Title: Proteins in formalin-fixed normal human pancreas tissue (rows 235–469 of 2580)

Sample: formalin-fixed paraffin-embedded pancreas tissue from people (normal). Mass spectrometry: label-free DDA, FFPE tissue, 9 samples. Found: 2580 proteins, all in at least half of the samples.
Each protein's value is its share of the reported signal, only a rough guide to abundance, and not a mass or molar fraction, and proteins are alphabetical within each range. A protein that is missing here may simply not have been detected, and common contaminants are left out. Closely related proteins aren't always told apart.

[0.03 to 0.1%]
• A2M
• ABHD14B
• ACAA2
• ACLY
• ACTR3
• AHNAK
• AIFM1
• AK2
• AKR7A3
• ALDH18A1
• ALDH2
• ALDH7A1
• ALDH9A1
• ANPEP
• AOX1
• APOA1
• ARCN1
• ARF1/ARF3
• ARF4
• ARF5
• ARHGDIA
• ATIC
• ATP2A2
• ATP5PO
• BCAP31
• BCAT2
• CA2
• CALM3/CALM2/CALM1
• CAND1
• CAP1
• CAPN1
• CAPNS1
• CCT3
• CCT4
• CCT5
• CCT6A
• CCT7
• CCT8
• CFL1
• CHID1
• COL6A2
• COX2
• COX4I1
• COX5A
• CS
• CSE1L
• CTNNA1
• CTNND1
• CTRL
• CTSD
• CYB5A
• CYB5R3
• DARS1
• DDAH1
• DDT/DDTL
• DDX1
• DDX17
• DDX39B
• DDX3X
• DECR1
• DEFA3/DEFA1
• DHX9
• DLD
• DPEP1
• DPYSL2
• ECH1
• EEF1B2
• EIF2S1
• EIF2S3/EIF2S3B
• EIF3A
• EIF3C/EIF3CL
• EIF4A1
• EIF4A3
• EIF4G1
• EML4
• ERP44
• ETFA
• ETFB
• EZR
• FARSB
• FBP1
• FGA
• FGG
• FH
• FKBP3
• FTH1
• GARS1
• GCN1
• GSN
• GSR
• H1-0
• H1-5
• H2AX/H2AC1
• HADH
• HADHB
• HBD
• HEL-213
• HIBCH
• HMGB1/HMGB1P1
• HNRNPA1
• HNRNPC
• HNRNPD
• HNRNPL
• HP
• HP1BP3
• HSD17B10
• HSPE1
• IARS1
• IDH1
• IGL@
• ILF3
• IMMT
• KARS1
• KPNB1
• KRT7
• LARS1
• LGALS1
• LMAN2
• LMNB2
• LRPPRC
• LTA4H
• LUM
• MACROH2A1
• MAP4
• MARS1
• MATR3
• MDH1
• MOB4
• MOGS
• MTHFD1
• MYL12A/MYL12B
• MYL6
• MYO1C
• NANS
• NCL
• NCLN
• NDUFS1
• NNT
• NOMO1
• NONO
• NPEPPS
• NPM1
• NSF
• NUCB2
• OGDH
• PA2G4
• PABPC4
• PARP1
• PBLD
• PCBP1
• PCBP2
• PDCD4
• PFN1
• PHB1
• PNLIPRP1
• PPA1
• PPP2R1A
• PRDX3
• PRKCSH
• PSMA1
• PTBP1
• PYCR1
• Q96K68 – cDNA FLJ14473 fis, clone MAMMA1001080, highly similar to Homo sapiens SNC73 protein (SNC73) mRNA
• QARS1
• RAB1A
• RAB2A
• RARS1
• RHOA
• RNH1
• RNPEP
• RPL11
• RPL13A/RPL13AP3
• RPL18A
• RPL24
• RPL29
• RPL30
• RPL34
• RPL35
• RPL35A
• RPL36
• RPS10
• RPS15
• RPS17
• RPS21
• RPS23
• RPS24
• RPS26/RPS26P11
• RPS27L
• RPS28
• RTCB
• SARS1
• SDHA
• SEC22B
• SEC23B
• SEC61A1
• SELENBP1
• SERBP1
• SERPINA1
• SERPINB6
• SERPINI2
• SHMT2
• SLC25A3
• SOD1
• SPCS2
• SPINK1
• SRPRA
• SRPRB
• SSR4
• SUCLG2
• SYNCRIP
• TAGLN
• TAGLN2
• TALDO1
• TARS1
• TBL2
• TCP1
• TECR
• TMED9
• TMEM214
• TMT1A
• TPM2
• TPSAB1/TPSB2
• TUBB2B
• TXNDC5
• UFL1
• UGDH
• UGGT1
• UQCRC1
• UQCRC2
• USO1
• XPNPEP1
• XRCC5
• YARS1
• YWHAB
• YWHAQ